## PF3D7_1409000 WD repeat-containing protein, putative, Plasmodium falciparum

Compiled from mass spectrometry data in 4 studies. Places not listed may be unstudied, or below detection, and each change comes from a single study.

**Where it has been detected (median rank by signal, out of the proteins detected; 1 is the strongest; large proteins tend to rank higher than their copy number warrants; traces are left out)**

cultured cells	no. 1900 of 3800 (2 studies, 1500 to 2200)
stage V gametocytes	no. 1500 of 2300 (1 study)
gametocytes	no. 2400 of 4300 (1 study)
asexual blood stage (Plasmodium falciparum with Homo sapiens)	no. 2900 of 5900 (1 study)